**GEO06356p1 (Uev1A), Drosophila melanogaster**

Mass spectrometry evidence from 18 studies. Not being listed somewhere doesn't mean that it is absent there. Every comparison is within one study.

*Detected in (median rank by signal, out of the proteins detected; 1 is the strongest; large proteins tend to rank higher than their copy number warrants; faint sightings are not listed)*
  prepupa — #640 of 6900 (1 study)
  head — #680 of 5300 (3 studies, 570 to 900)
  larva — #670 of 5100 (2 studies, 280 to 1100)
  testis — #1100 of 5700 (1 study)
  whole body — #890 of 3100 (3 studies, 640 to 920)
  midgut — #900 of 2400 (1 study)
  flight muscle — #950 of 2200 (1 study)
  male accessory gland — #810 of 1500 (1 study)
  S2 cells — #840 of 1400 (1 study)
  embryo — #920 of 1600 (1 study)
  S2 cells (Drosophila melanogaster with Cricket paralysis virus) — #850 of 1400 (1 study)
  S2R+ cells — #1500 of 4200 (1 study)

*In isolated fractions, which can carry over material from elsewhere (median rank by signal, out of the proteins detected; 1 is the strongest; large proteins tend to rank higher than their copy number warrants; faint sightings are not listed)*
  L2-4 cells, cytoplasm — #310 of 3300 (1 study)
  S2 cells, lipid droplets — #370 of 4100 (1 study)
  L2-4 cells, membranes — #570 of 3900 (1 study)
  L2-4 cells, soluble nuclear extract — #570 of 3800 (1 study)
  brain, mitochondria — #480 of 2000 (1 study)

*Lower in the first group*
  Fl(2)d knockdown vs lacZ control knockdown, in Drosophila S2R+ cells: 1.5x (n=4)

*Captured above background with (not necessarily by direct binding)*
  ER BirA*G3-ER vs cytosolic V5-TurboID labeling, in NeutrAvidin pull-downs of biotinylated proteins from fat body of Drosophila melanogaster larvae 6 h after wing imaginal disc ablation: 2.9x (n=3)
  Golgi Mgat2-TurboID vs cytosolic V5-TurboID labeling, in NeutrAvidin pull-downs of biotinylated proteins from fat body of Drosophila melanogaster larvae 0 h after wing imaginal disc ablation: 7.8x (n=3)
  ER BirA*G3-ER vs cytosolic V5-TurboID labeling, in NeutrAvidin pull-downs of biotinylated proteins from fat body of Drosophila melanogaster larvae 0 h after wing imaginal disc ablation: 7.8x (n=3)